PBANKA_1326800 (replication factor C subunit 3, putative) in Plasmodium berghei

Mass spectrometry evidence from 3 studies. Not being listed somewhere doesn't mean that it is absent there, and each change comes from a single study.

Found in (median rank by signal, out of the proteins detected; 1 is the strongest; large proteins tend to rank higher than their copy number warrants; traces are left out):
zygotes: #560 of 1200 (1 study)
schizonts: #860 of 1800 (1 study)

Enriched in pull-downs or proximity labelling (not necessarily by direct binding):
anti-RFP pull-downs from Plasmodium berghei ANKA gametocytes; mCherry-PP1c pull-down vs wild-type control pull-down: 2.2x (n=5)